## Sus scrofa TATA-box binding protein associated factor 5 (TAF5)

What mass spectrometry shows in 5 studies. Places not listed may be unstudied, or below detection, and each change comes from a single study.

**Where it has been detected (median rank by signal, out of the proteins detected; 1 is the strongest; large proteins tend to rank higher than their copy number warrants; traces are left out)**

cecum: rank 1700 of 3500 (1 study)
liver: rank 2700 of 5600 (1 study)
endometrium: rank 3400 of 5100 (1 study)
pancreas: rank 4400 of 6900 (1 study)
pancreatic ductal organoids: rank 5100 of 8300 (1 study)